Mycolicibacterium smegmatis MSMEG_3225 – Ferredoxin-dependent glutamate synthase 1

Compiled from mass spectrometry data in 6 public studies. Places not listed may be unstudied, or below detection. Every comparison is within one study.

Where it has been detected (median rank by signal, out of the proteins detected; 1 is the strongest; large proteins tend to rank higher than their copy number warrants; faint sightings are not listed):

- cultured cells — #880 of 3600 (5 studies, 260 to 1100)

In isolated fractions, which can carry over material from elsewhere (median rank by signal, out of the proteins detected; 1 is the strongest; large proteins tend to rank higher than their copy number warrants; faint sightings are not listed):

- cultured cells, soluble fraction — #220 of 1600 (1 study)

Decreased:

- ΔaltRP deletion vs ΔaltRP complemented with the altRP operon, zinc-limited [cell lysates of Mycolicibacterium smegmatis mc2155 cultured in Sauton's medium without zinc supplementation]: 4.8x (n=5)